Title: PF3D7_1402800 – Uncharacterized protein in Plasmodium falciparum

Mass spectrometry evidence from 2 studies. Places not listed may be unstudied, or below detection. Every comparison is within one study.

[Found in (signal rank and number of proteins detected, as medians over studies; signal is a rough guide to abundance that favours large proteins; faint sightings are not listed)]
* cultured cells — rank 1200 of 4200 (1 study)
* gametocytes — rank 1900 of 4300 (1 study)

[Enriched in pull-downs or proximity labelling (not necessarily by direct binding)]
* histone H3 tail peptide pull-downs from nuclear extract of mixed-stage asexual Plasmodium falciparum 3D7 parasites; H3K4me2 peptide vs unmodified peptide: 3.2× (n=6)
* histone H3 tail peptide pull-downs from nuclear extract of mixed-stage asexual Plasmodium falciparum 3D7 parasites; H3K4me3 peptide vs unmodified peptide: 2.9× (n=10)